## Elongation factor 1-beta (ef1b), Methanococcus maripaludis [Q6LXF0]

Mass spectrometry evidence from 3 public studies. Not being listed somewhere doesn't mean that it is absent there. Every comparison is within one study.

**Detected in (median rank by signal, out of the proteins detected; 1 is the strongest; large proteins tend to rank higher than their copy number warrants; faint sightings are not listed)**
- cultured cells (Methanococcus maripaludis with Desulfovibrio vulgaris) — rank 590 of 3000 (1 study)
- cultured cells — rank 370 of 730 (3 studies, 200 to 460)

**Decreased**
- HR2 coculture sample 1000 vs ancestral coculture, in syntrophic coculture of Methanococcus maripaludis and Desulfovibrio vulgaris: 1.6-fold (n=5)